LOC100809773 – Heat shock 70 kDa protein 8 in Glycine max [I1JAU2]

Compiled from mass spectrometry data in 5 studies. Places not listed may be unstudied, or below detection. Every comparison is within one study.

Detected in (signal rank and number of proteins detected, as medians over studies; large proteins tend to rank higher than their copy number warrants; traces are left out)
• miso (microbial community with Glycine max)	no. 250 of 1200 (1 study)
• alternative protein food	no. 600 of 4300 (1 study)
• seed	no. 800 of 3500 (1 study)
• radicle	no. 950 of 3100 (1 study)
• tofu	no. 740 of 1300 (1 study)
• root	no. 1800 of 5500 (1 study)

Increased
• flooding (2 days) vs non-flooded, in wild type, in roots including hypocotyl of 4-day-old soybean seedlings, cultivar Enrei: 1.7x (n=3)
• flooding (2 days) vs non-flooded, in mutant line, in roots including hypocotyl of 4-day-old soybean seedlings, flooding-tolerant mutant line: 1.5x (n=3)